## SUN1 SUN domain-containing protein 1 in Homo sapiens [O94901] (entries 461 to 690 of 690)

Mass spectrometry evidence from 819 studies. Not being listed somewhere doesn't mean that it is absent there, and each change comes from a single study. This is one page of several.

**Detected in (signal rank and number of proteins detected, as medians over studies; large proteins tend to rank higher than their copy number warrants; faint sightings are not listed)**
  Jurkat cells | rank 4200 of 7600 (6 studies, 2300 to 5400)
  KM12C cells | rank 4000 of 6800 (1 study)
  KG-1a cells | rank 3800 of 6000 (1 study)
  A549-ACE2 cells (Homo sapiens with Severe acute respiratory syndrome-related coronavirus) | rank 3700 of 5700 (1 study)
  Mono-Mac-6 cells | rank 3800 of 6000 (1 study)
  left atrium | rank 3600 of 5300 (1 study)
  LP-1 cells | rank 4500 of 8100 (1 study)
  EOL-1 cells | rank 3800 of 5900 (1 study)
  iPSC-derived dopaminergic neurons | rank 4700 of 8800 (1 study)
  neural stem cells | rank 4600 of 8400 (2 studies, 3600 to 5600)
  colon goblet cells | rank 4200 of 6800 (1 study)
  neural progenitor cells | rank 4400 of 7300 (3 studies, 2300 to 4800)
  SW1463 cells | rank 4800 of 8600 (1 study)
  iPSC-derived midbrain dopaminergic neurons | rank 4300 of 6800 (2 studies, 4200 to 4300)
  THP-1 macrophages | rank 4100 of 6300 (2 studies, 3700 to 4500)
  placenta barrier model | rank 4400 of 7200 (1 study)
  A375R cells | rank 3900 of 5600 (1 study)
  T-ALL cells | rank 4500 of 7500 (1 study)
  VL-17A cells | rank 4100 of 6100 (1 study)
  peripheral blood mononuclear cells | rank 4100 of 6300 (1 study)
  ML-2 cells | rank 4000 of 5800 (1 study)
  OV81.2 cells | rank 4500 of 7200 (1 study)
  LS1034 cells | rank 4800 of 7900 (1 study)
  mesenchymal stem cells | rank 4300 of 6300 (3 studies, 1700 to 4300)
  germinal vesicle oocytes | rank 4200 of 6000 (1 study)
  colorectal tumor | rank 4300 of 6100 (3 studies, 2800 to 4900)
  HEK293 Flp-In cells | rank 5000 of 8400 (1 study)
  QBI-293 cells | rank 4600 of 7000 (1 study)
  THP-1 macrophages (Homo sapiens with Vaccinia virus) | rank 4700 of 7200 (1 study)
  cholangiocytes | rank 4900 of 7500 (1 study)
  MM.1S cells | rank 5200 of 8300 (1 study)
  mammary xenograft tumor (Homo sapiens with Mus musculus) | rank 5100 of 8100 (1 study)
  CD34+ hematopoietic stem/progenitor cells | rank 4800 of 7000 (1 study)
  SEM cells | rank 5200 of 8100 (1 study)
  THP-1 cells | rank 4900 of 7100 (1 study)
  iPSC-derived macrophages | rank 5800 of 9100 (1 study)
  mobilized peripheral blood CD34+ cells | rank 5600 of 8300 (1 study)

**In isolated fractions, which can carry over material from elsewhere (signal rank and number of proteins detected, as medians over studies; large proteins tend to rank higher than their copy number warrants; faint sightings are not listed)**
  RPE1 cells, chromatin | rank 180 of 4600 (1 study)
  NCI-H358 tumoroids, extracellular matrix extract | rank 170 of 2500 (1 study)
  PNT2 cells, membranes | rank 250 of 3000 (1 study)
  HCT116 cells, nucleus | rank 310 of 3700 (2 studies, 270 to 340)
  metastatic melanoma tissue, extracellular vesicles | rank 400 of 6000 (1 study)
  Huh7 cells, nucleus | rank 360 of 4200 (1 study)
  skin, amyloid fibril extract | rank 250 of 1900 (1 study)
  keratinocytes, integrin adhesion complexes | rank 270 of 1500 (1 study)
  foreskin fibroblasts, nucleus | rank 470 of 4500 (1 study)
  naive pluripotent stem cells, chromatin | rank 540 of 5600 (1 study)
  H1299 cells, nuclear inclusions | rank 440 of 3300 (1 study)
  Caco-2 cells, membranes | rank 400 of 2600 (1 study)
  MDA-MB-231 cells, nucleus | rank 540 of 4600 (1 study)
  kidney tubulointerstitium, cellular fraction | rank 390 of 2000 (1 study)
  16HBE14o- cells, microvesicles | rank 550 of 3800 (1 study)
  U2OS cells, chromatin | rank 550 of 3100 (1 study)
  SK-BR-3 cells, membranes | rank 500 of 2500 (1 study)
  cerebral cortex, microvessels | rank 820 of 6100 (1 study)
  glomerulus, cellular fraction | rank 520 of 2300 (1 study)
  engineered vascular tissue, ECM-enriched extract (guanidine) | rank 1000 of 7800 (1 study)
  iPSC-derived cardiac fibroblast matrix, decellularized extracellular matrix | rank 900 of 5700 (1 study)
  HEK293T cells, SEC61b-positive ER membrane vesicles | rank 490 of 1700 (1 study)
  HCT116 cells, membranes | rank 600 of 2400 (1 study)
  HEK293 cells, chromatin | rank 830 of 4500 (1 study)
  pancreatic cancer cell lines, nucleus | rank 690 of 2800 (1 study)
  HEK293T cells, REEP5-positive ER membrane vesicles | rank 950 of 3700 (1 study)
  IMR-90 cells, insoluble fraction | rank 1400 of 7300 (1 study)
  glioblastoma cells, mitochondria-associated membranes | rank 1400 of 7500 (1 study)
  NCI-H358 cells in decellularized lung scaffold, extracellular matrix extract (Homo sapiens with Rattus norvegicus) | rank 890 of 3000 (1 study)
  iPSC-derived cortical neurons, insoluble fraction | rank 940 of 3200 (1 study)
  16HBE14o- cells, microvesicles (Homo sapiens with Mycobacteroides abscessus) | rank 1300 of 4500 (1 study)
  HEK293F cells, nucleus | rank 1500 of 5100 (1 study)
  fibroblasts, nucleus (Homo sapiens with Murine respirovirus) | rank 1900 of 6600 (1 study)
  fibroblasts, nucleus | rank 2000 of 6600 (1 study)

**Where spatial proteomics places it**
  nucleus | NCI-H1568 cells, NCI-H1975 cells, NCI-H2009 cells, NCI-H727 cells, MRC-5 cells, liver, SGBS preadipocytes
  nucleus, including nucleolus | HCC827 cells, MCF7 cells, NCI-H322 cells, U251 cells

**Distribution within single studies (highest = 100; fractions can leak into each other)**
  biliary tract cancer cell lines 100, upper aerodigestive tract cancer cell lines 86, thyroid cancer cells 82, central nervous system cancer cell lines 81, down to haematopoietic and lymphoid cancer cell lines 26
  HCC70 cells 100, HCC1187 cells 97, BT-549 cells 87, HCC1954 cells 78, down to LCC2 cells 56
  MDA-MB-231 cells 100, BT-549 cells 78, SUM185PE cells 55, HCC1937 cells 46, down to HCC1599 cells 33
  HT-29 cells 100, induced pluripotent stem cells 81, RKO cells 37
  EBV B lymphoblastoid cells cell surface 100, RS4;11 cells cell surface 85, BV-173 cells cell surface 78, KOPN-8 cells cell surface 74, down to BEL-1 cells cell surface 30
  HL-60 cells 100, Kasumi-1 cells 76, MM6 cells 71, SET-2 cells 58, down to THP-1 cells 11
  RPMI-7951 cells 100, SK-MEL-3 cells 63, G-361 cells 41, SK-MEL-1 cells 34, down to A375 cells 24
  SUP-B15 cells 100, ALL-PO cells 88, PEER cells 65, Kasumi-10 cells 63, down to MOLT-3 cells 20
  CAL-33 cells 100, SK-N-AS cells 43, HEK293T cells 17, Jurkat cells 14
  stromal vascular fraction 100, white adipose tissue 33, adipocytes 22
  HCT116 cells 100, RPE1 cells 73, U2OS cells 68, HEK293T cells 41
  SNU-387 cells 100, PH5CH hepatocytes 92, Hep3B cells 66, HLE cells 66, down to HepG2 cells 34
  NCI-H1975 cells 100, NCI-H2030 cells 89, LPS141 cells 79, A431 cells 78, down to Jurkat cells 29
  PANC-1 cells 100, AsPC-1 cells 63, SW1990 cells 54, HPAC cells 53, down to MIA PaCa-2 cells 25
  SNU-387 cells 100, PH5CH cells 92, PH5CH-LTm cells 86, PH5CM-LTb1 cells 72, down to HepG2 cells 34
  fractions of neural stem cells: nucleus 100, whole 58, cytosol 17
  fractions of HEK293T cells: REEP5-positive ER membrane vesicles 100, microsomes 16, whole 9
  fractions of HEK293T cells: SEC61b-positive ER membrane vesicles 100, microsomes 23, whole 16
  fractions of MDA-MB-231 cells: motile vesicles 100, large extracellular vesicles 76, blebbisomes 47, small extracellular vesicles 5

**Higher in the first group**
  human ASC/TERT1 adipose-derived mesenchymal stem cells carrying an empty vector; osteogenic induction for 14 days vs growth medium (day 0), mock control cells: 1.8x (n=3)
  human cerebral organoids derived from stem cells; day 25 vs day 0 of differentiation: 1.3x (n=4)
  normal human dermal fibroblasts cultured in vitro; conversion into adipocyte-like cells vs non-converted fibroblasts: 3.2x (n=6)
  human neocortex-derived neuroepithelial stem cell cultures; 30 days of differentiation vs undifferentiated stem cells: 1.6x (n=3)
  human neocortex-derived neuroepithelial stem cell cultures; 60 days of differentiation vs undifferentiated stem cells: 2.2x (n=3)
  human neocortex-derived neuroepithelial stem cell cultures; 90 days of differentiation vs undifferentiated stem cells: 1.5x (n=3)
  human neocortex-derived neuroepithelial stem cell cultures; 120 days of differentiation vs undifferentiated stem cells: 1.8x (n=2)
  human HEK293 cells; MRPS27 knockout vs wild type: 2x (n=4)
  human HEK293 cells; SDHA knockout vs control: 1.5x (n=3)
  human HEK293T cells; chronic heat stress 39 °C for 1 day vs 37 °C, wild type: 1.6x (n=3)
  human HEK293T cells; chronic heat stress 39 °C for 1 day vs 37 °C, Hsp90α knockout: 1.6x (n=3)
  human HEK293T cells; cPDS vs untreated: 1.5x (n=5)
  human HEK293T cells; MLN4924 vs DMSO in complete medium: 1.8x (n=4)
  human HFF-1 foreskin fibroblasts; HCMV infection (72 h) vs mock, in wild-type cells: 1.6x (n=4)
  human HL-60 acute myeloid leukemia cells; venetoclax-azacitidine resistant subline vs parental: 1.6x (n=4)
  human HT29 colorectal cancer cells; PHD2 and GSTP1 double knockout vs control: 1.6x (n=3)
  H9 human embryonic stem cells differentiating into induced neurons by NGN2 induction; day 10 vs day 0 of neuronal differentiation: 1.3x (n=2)
  human iPSC-derived cells carrying doxycycline-inducible NGN2, cultured feeder-free; day 7 of neuronal induction vs undifferentiated iPSCs: 2.7x (n=3)
  human iPSC-derived cells carrying doxycycline-inducible NGN2, cultured feeder-free; day 14 of neuronal induction vs undifferentiated iPSCs: 2.8x (n=3)
  decellularized extracellular matrix deposited by iPSC-derived cardiac fibroblasts; pro-fibrotic conditions (no bFGF, higher seeding density) vs control (bFGF): 1.8x (n=3)
  human iPSC-derived cardiomyocytes; day 60 vs day 5 of maturation, wild type: 4.9x (n=3)
  human iPSC-derived cardiomyocytes; day 60 vs day 5 of maturation, cTnC D65A mutant: 2.8x (n=3)
  human induced pluripotent stem cells differentiated into keratinocytes in culture; day 17 of differentiation vs day 0: 2.3x (n=5)
  human KOLF2.1J iPSCs differentiated into neurons in culture; day 3 of neuronal differentiation vs undifferentiated iPSCs: 2.6x (n=5)
  human KOLF2.1J iPSCs differentiated into neurons in culture; day 7 of neuronal differentiation vs undifferentiated iPSCs: 3.9x (n=5)
  human KOLF2.1J iPSCs differentiated into neurons in culture; day 10 of neuronal differentiation vs undifferentiated iPSCs: 1.9x (n=5)
  human NGN3-inducible iPSC-derived neurons (NGN3m line) differentiated in culture; day 3 vs day 0 of doxycycline-induced NGN3 differentiation: 6.6x (n=3)
  human NGN3-inducible iPSC-derived neurons (NGN3m line) differentiated in culture; day 5 vs day 0 of doxycycline-induced NGN3 differentiation: 13x (n=3)
  human NGN3-inducible iPSC-derived neurons (NGN3m line) differentiated in culture; day 5 vs day 3 of doxycycline-induced NGN3 differentiation: 1.9x (n=3)
  human Ff-I01 iPSCs differentiated into hepatocyte-like cells in 2D culture; day 4 of differentiation vs day 0 iPSCs: 2.2x (n=2)
  human Ff-I01 iPSCs differentiated into hepatocyte-like cells in 2D culture; day 7 of differentiation vs day 0 iPSCs: 1.9x (n=3)
  human Ff-I01 iPSCs differentiated into hepatocyte-like cells in 2D culture; day 9 of differentiation vs day 0 iPSCs: 2.3x (n=3)
  human Ff-I01 iPSCs differentiated into hepatocyte-like cells in 2D culture; day 11 of differentiation vs day 0 iPSCs: 2.5x (n=3)
  human Ff-I01 iPSCs differentiated into hepatocyte-like cells in 2D culture; day 13 of differentiation vs day 0 iPSCs: 1.5x (n=3)
  human Jurkat T cells; activation for 6 h vs unstimulated: 1.6x (n=3)
  immortalized human KM155C25 skeletal muscle satellite cells; differentiation day 1 (24 h) vs proliferating myoblasts (day -1): 1.3x (n=3)
  immortalized human KM155C25 skeletal muscle satellite cells; differentiation day 2 (48 h) vs proliferating myoblasts (day -1): 1.4x (n=3)
  immortalized human KM155C25 skeletal muscle satellite cells; differentiation day 3 (72 h) vs proliferating myoblasts (day -1): 1.4x (n=3)
  immortalized human KM155C25 skeletal muscle satellite cells; differentiation day 4 (96 h) vs proliferating myoblasts (day -1): 1.4x (n=3)
  human LNCaP cells; compound T (48 h) vs DMSO: 1.5x (n=3)
  human MDA-MB-231 breast cancer cells; Melbourne Medium vs conventional DMEM, both in 2D culture: 1.6x (n=4)
  human MO3.13 oligodendroglial cell line; PMA vs untreated: 1.6x (n=3)
  primary human myotubes differentiated in culture from skeletal muscle myoblasts in serum-free medium; day 10 vs day 1 of differentiation, without IGF1: 2x (n=4)
  primary human myotubes differentiated in culture from skeletal muscle myoblasts in serum-free medium; day 10 vs day 1 of differentiation, with IGF1: 1.5x (n=4)
  formalin-fixed paraffin-embedded pancreas tissue from people; pancreatic ductal adenocarcinoma vs normal: 4.2x (n=9)
  pancreatic cells differentiated in vitro from human embryonic stem cell line HUES8; day 59 duct-like organoids vs day 13 pancreatic progenitors: 1.7x (n=3)
  human SUM159 breast cancer cells; MZ1-resistant vs parental: 1.6x (n=4)
  human SW1222 colorectal cancer cells; acidic pH 6.4 vs pH 7.4, both in hypoxia: 1.6x (n=3)
  PMA-differentiated human THP-1 macrophages vs human THP-1 cells; PMA-differentiated M0 macrophages vs undifferentiated THP-1 monocytes: 1.9x (n=3)
  human U937 promonocytic cells; DON vs untreated: 1.4x (n=3)
  human U937 promonocytic cells; DON plus prostratin vs untreated: 1.4x (n=3)
  human umbilical vein endothelial cells (HUVEC) cultured under flow or static conditions; laminar shear stress vs static: 1.8x (n=4)
  human umbilical vein endothelial cells (HUVEC) cultured under flow or static conditions; laminar vs oscillatory shear stress: 1.7x (n=4)

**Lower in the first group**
  human 22Rv1 prostate cancer cells vs human RWPE-1 benign prostate epithelial cells; 22Rv1 prostate cancer cells vs benign RWPE-1 cells, both in MEM: 1.7x (n=3)
  primary B cells isolated from human peripheral blood and cultured; EBV infection (4 days) vs uninfected: 1.4x (n=3)
  surgically resected breast tissue from patients with triple-negative breast cancer; triple-negative breast tumor vs matched adjacent non-tumor tissue: 2.1x (n=9)
  human Calu-3 cells; SARS-CoV-2 infection (24 h) vs mock: 1.3x (n=3)
  engineered cardiac microtissues from human embryonic stem cell-derived cardiomyocytes and fibroblasts; hESC-macrophage engraftment vs no macrophages, day 3: 1.6x (n=7)
  human Daoy medulloblastoma cells; LIN28B siRNA vs non-targeting control siRNA: 1.6x (n=3)
  human Flp-In T-REx HEK293 cells inducibly expressing V5-FLAG-tagged GCase or empty vector; E326K GCase overexpression vs empty vector: 1.5x (n=2)
  human H9 embryonic stem cell-derived induced neurons at day 12 of differentiation; FAM134C-GFP rescue vs double knockout without rescue: 1.3x (n=3)
  human induced pluripotent stem cells 201B7 vs human dermal fibroblasts HDF1388 in culture; iPSC 201B7 vs parental dermal fibroblasts: 3.4x (n=3)
  laser-microdissected inner epidermis (excluding stratum corneum) of human skin biopsies; lesional vs non-lesional skin of psoriasis patients: 1.6x (n=8)
  laser-microdissected inner epidermis (excluding stratum corneum) of human skin biopsies; lesional psoriasis skin vs healthy control skin: 1.7x (n=8)
  lysosomes isolated by Lyso-IP from human K562 CRISPRi cells (total lysosomal extract); MYLIP knockdown vs non-targeting control: 1.8x (n=3)
  lysosomes isolated by Lyso-IP from human K562 CRISPRi cells (total lysosomal extract); ATP6V1E1 knockdown vs non-targeting control: 2.3x (n=3)
  human LNCaP prostate cancer cells vs human RWPE-1 benign prostate epithelial cells; LNCaP prostate cancer cells vs benign RWPE-1 cells, both in MEM: 3.3x (n=3)
  human MCF7 breast cancer cells; long-term estrogen-deprived (LTED) vs parental, both serum-starved and unstimulated: 1.5x (n=3)
  human MCF7 breast cancer cells; long-term estrogen deprivation vs parental regular medium: 1.6x (n=3)
  human MDA-MB-231 breast cancer cells vs human MCF-10A breast epithelial cells; MDA-MB-231 triple-negative breast cancer cells vs non-tumorigenic MCF-10A cells: 1.9x (n=9)
  human MRC-5 lung fibroblast cells; baicalein vs control, both stimulated with TGF-β1: 2.5x (n=3)
  human RPE1 cells arrested in G1 with palbociclib; enlarged cells vs contact-inhibited cells, both in palbociclib for 6 days: 1.6x (n=3)
  membrane protein fraction (Triton X-114 detergent phase) of human SHEP21N neuroblastoma cells; 50 nM IMP1088 for 18 h vs DMSO: 2x (n=3)
  PMA-differentiated human THP-1 macrophages; MVA infection with cytosine arabinoside (12 h) vs mock-infected (12 h): 1.4x (n=2)
  PMA-differentiated human THP-1 macrophages; heat-inactivated MVA (12 h) vs mock-infected (12 h): 1.4x (n=2)
  human U-2 OS osteosarcoma cells; CPSF6 knockdown vs non-silencing control, both at 32 °C: 1.7x (n=4)
  human U-2 OS osteosarcoma cells; 32 °C vs 37 °C in CPSF6 knockdown cells: 1.7x (n=4)
  tissue-engineered human veins; reconditioning with whole blood vs decellularized: 1.6x (n=15)

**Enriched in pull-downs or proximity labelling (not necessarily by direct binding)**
  anti-HA pull-downs from human A549 cells constitutively expressing HA-tagged proteins; HA-calnexin pull-down vs HA tag alone, mock-infected: quantified only in CNX mock (n=4)
  co-immunoprecipitates from transfected human cells; IL-12alpha co-IP vs empty vector, both UV-irradiated: 5.9x (n=3)
  co-immunoprecipitates from transfected human cells; IL-23alpha co-IP vs empty vector, both UV-irradiated: 4.8x (n=3)
  engineered vascular tissues (fibrin-based 3D hydrogels) from primary human aortic smooth muscle cells, deglycosylated; guanidine-extracted ECM-enriched fraction vs tissue lysis buffer soluble fraction: 6.2x (n=7)
  neutravidin pull-downs of clicked probe-labeled proteins from human epithelial cancer cells; x-alk-IAA probe with UV vs DMSO vehicle: 8.7x (n=4)
  anti-GFP pull-downs from human HCT116 cells; UTP4-GFP pull-down vs control: 7x (n=3)
  human HEK293T cells, nucleus proximity-labeling samples; BmTyr with Cu labeling vs untransfected: quantified only in BmTyr Cu (n=3)
  streptavidin pull-downs of biotinylated proteins from live human HEK293T cells expressing APEX2 constructs; APEX2-lamin A fusion vs free APEX2: 8.8x (n=4)
  streptavidin pull-downs from paraformaldehyde-fixed human HEK293T cells expressing lamin A, labelled in trans with scFv-APEX2; SunTag-lamin A vs untagged lamin A: 2.4x (n=3)
  streptavidin pull-downs from ER membrane fractions of human HEK293T cells treated with oleic acid; TurboID-TMEM120A vs TurboID-NES: 5x (n=3)
  streptavidin pull-downs of biotinylated proteins from human HEK293 T-REx cells expressing miniTurboID-V5; PRICKLE2 miniTurboID vs miniTurboID alone: 3.5x (n=5)
  streptavidin pull-downs of biotinylated proteins from human HEK293 T-REx cells expressing miniTurboID-V5; PRICKLE3 miniTurboID vs miniTurboID alone: 4.4x (n=5)
  streptavidin pull-downs of biotinylated proteins from human HMC-1.2 mast cell leukemia cells expressing IRE1α-TurboID vs streptavidin pull-downs of biotinylated proteins from human HMC-1.2 mast cell leukemia cells expressing V5-TurboID; IRE1α-TurboID vs V5-TurboID control, both with tunicamycin: 5.7x (n=3)
  RNA-binding protein pull-downs from human Jurkat T cells co-incubated with EVs from RBE cells; EV RNA-tagged pull-down vs control, 3 h co-incubation: quantified only in EV RNA 3 h (n=3)
  RNA-binding protein pull-downs from human Jurkat T cells co-incubated with EVs from RBE cells; EV RNA-tagged pull-down vs control, 5 h co-incubation: quantified only in EV RNA 5 h (n=3)
  streptavidin pull-downs of biotinylated proteins from human MRC-5/hTERT lung fibroblasts expressing TurboID fusions; IFNAR1-TurboID vs Lyn11-GFP-TurboID, both with IFN-α2 for 20 min: quantified only in IFNAR1 20 min (n=3)
  streptavidin pull-downs of biotinylated proteins from human MRC-5/hTERT lung fibroblasts expressing TurboID fusions; IFNAR1-TurboID vs Lyn11-GFP-TurboID, both with IFN-α2 for 60 min: quantified only in IFNAR1 60 min (n=3)
  anti-IgG, anti-CXXC1 and anti-SETD1 immunoprecipitations from human multiple myeloma cells; CXXC1 pull-down vs IgG control: 9.7x (n=4)
  probe-labelled, click-enriched proteins from human PANC-1 cells overexpressing ZDHHC15; ZDHHC15(Y184G) vs wild-type ZDHHC15, both labelled with 20-cPr probe: 4.8x (n=4)
  probe-labelled, click-enriched proteins from human PANC-1 cells overexpressing ZDHHC20; ZDHHC20(Y181G) vs wild-type ZDHHC20, both labelled with 18-Bz probe: 18x (n=4)
  streptavidin-enriched proteins from human SJSA-1 cells photo-crosslinked with clickable probes; probe 1 vs Navtemadlin alone without probe: 4.1x (n=4)
  streptavidin-enriched proteins from human SJSA-1 cells photo-crosslinked with clickable probes; probe 2 vs Navtemadlin alone without probe: 4.6x (n=4)
  biotin-azide Neutravidin pull-downs of photo-crosslinked probe-labelled proteins from human SJSA-1 cells; OB-b3 probe (1 µM) vs null probe (20 µM): 4.8x (n=4)
  biotin-azide Neutravidin pull-downs of photo-crosslinked probe-labelled proteins from human SJSA-1 cells; OP-1 probe (10 µM) vs null probe (20 µM): 4.7x (n=4)
  biotin-azide Neutravidin pull-downs of photo-crosslinked probe-labelled proteins from human SJSA-1 cells; PP-2 probe (5 µM) vs null probe (20 µM): 4.8x (n=4)
  streptavidin-type (NeutrAvidin) enrichment of probe-labelled proteins from human SJSA-1 cells; OB-b3 probe vs parent compound OB-b alone: 4.5x (n=4)
  biotin-neutravidin enrichments of photo-crosslinked, clicked proteins from human SJSA-1 osteosarcoma cells; probe PP-2 vs parent compound without probe: 5.4x (n=4)
  BioID proximity-labelled proteins from human T-REx HEK293 cells; NS4A BioID vs negative control: 23x (n=4)
  BioID proximity-labelled proteins from human T-REx HEK293 cells; NS4B BioID vs negative control: 12x (n=4)
  immunoprecipitates from human U2OS cells; MCL1 pull-down vs control IgG, in HUWE1 siRNA cells: quantified only in MCL1 IP, HUWE1 knockdown (n=3)
  anti-Cav-1 pull-downs from human XG-21 myeloma cells vs anti-IgG isotype control pull-downs from human XG-21 myeloma cells; Cav-1 pull-down vs IgG isotype control pull-down: quantified only in Cav-1 IP (n=5)

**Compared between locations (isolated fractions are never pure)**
  Homo sapiens; primary adipocytes vs stromal vascular fraction: 4.7x lower (n=7)
  Homo sapiens CD4+ T cells; nucleus vs cytosol, resting cells: 5.8x higher (n=3)
  cortical brain tissue of healthy adult humans; isolated cerebral vessels vs bulk cortical tissue: 8.9x higher (n=4)
  Homo sapiens cultured cells; nucleus vs cytoplasm in mock-infected cells: 140x higher (n=4)
  Homo sapiens; fibroblasts vs iPSCs: 1.5x higher (n=3)
  Homo sapiens foreskin fibroblasts; nuclear vs cytoplasmic fraction, mock-infected: 87x higher (n=3)
  human HEK293T cells expressing cleavable epitope-tagged REEP5; microsomes vs cell lysate: 1.6x higher (n=3)
  Homo sapiens; hepatic stellate cells vs hepatocytes: 8.9x higher (n=3)
  Homo sapiens; HepG2 cells vs PH5CH hepatocytes: 2.8x lower (n=3)
  Homo sapiens; liver sinusoidal endothelial cells vs hepatocytes: 9.9x higher (n=3)
  extracellular vesicles from human MDA-MB-231 breast cancer cells; MoVes vs small EVs: 19x higher (n=3)
  human neural stem cells; nucleus vs cytosol: 5.7x higher (n=4)
  Homo sapiens; stroma vs tumor epithelium: 2.4x lower (n=15)
  Homo sapiens; RKO cells vs iPSCs: 2.2x lower (n=3)
  Homo sapiens; skull vs vertebra: 1.8x higher (n=15)
  Homo sapiens; whole adipose tissue vs stromal vascular fraction: 2.9x lower (n=7)

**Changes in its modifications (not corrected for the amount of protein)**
  S100 phosphorylation (O94901): human DLD-1 cells; 10% serum (10 min) vs untreated: 6.9x higher (n=4)
  S103 phosphorylation (O94901): human cardiac myocytes (HCM) in culture; 10% serum (10 min) vs untreated: 3x lower (n=4)
  S138 phosphorylation (O94901): human A549 cells; HBSS starvation (1 h) vs fed DMEM: 1.7x lower (n=6)
  S138 phosphorylation (O94901): human HaCaT cells; 10% serum (10 min) vs untreated: 3.2x higher (n=4)
  S138 phosphorylation (O94901): human ML-1 cells; 10% serum (10 min) vs untreated: 1.6x higher (n=4)
  S138 phosphorylation (O94901): human pancreatic ductal adenocarcinoma cells; copanlisib plus subasumstat (24 h) vs vehicle control (24 h): 2.8x lower (n=3)
  S138 phosphorylation (O94901): human RPE-1 retinal pigment epithelial cells; DYRK1A(WT)-SFB overexpression vs parental: 1.3x lower (n=4)
  S410 phosphorylation (O94901): human RPE1 epithelial cells; DYRK1B-SFB overexpression (doxycycline, 36 h) vs DYRK1B control line: 1.6x higher (n=2)
  S48 phosphorylation (O94901): human A549 cells; HBSS starvation (1 h) vs fed DMEM: 2.6x lower (n=6)
  S48 phosphorylation (O94901): human cardiac myocytes (HCM) in culture; 10% serum (10 min) vs untreated: 1.9x lower (n=4)
  S48 phosphorylation (O94901): human MIA PaCa-2 pancreatic cancer cells; MRTX1257 (24 h) vs DMSO: 1.3x lower (n=4)
  S48 phosphorylation (O94901): human OVCAR-8 ovarian cancer cells; brigatinib (2.5 µM, 24 h) vs untreated: 1.7x lower (n=3)
  S79 phosphorylation (O94901): human HaCaT cells; 10% serum (10 min) vs untreated: 130x lower (n=4)